Title: Gallus gallus POLR2H DNA-directed RNA polymerases I, II, and III subunit RPABC3 [A0A1D5PED8]

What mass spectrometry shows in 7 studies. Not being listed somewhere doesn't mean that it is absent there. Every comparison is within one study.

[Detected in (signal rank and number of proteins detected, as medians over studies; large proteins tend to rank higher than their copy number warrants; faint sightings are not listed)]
- midbrain [no. 1300 of 5800 (1 study)]
- DT40 cells [no. 1600 of 5100 (2 studies)]
- chondrogenic micromass culture [no. 2000 of 5900 (1 study)]
- liver [no. 2000 of 5300 (1 study)]
- embryonic fibroblasts [no. 1400 of 2300 (1 study)]
- brain [no. 2500 of 6300 (1 study)]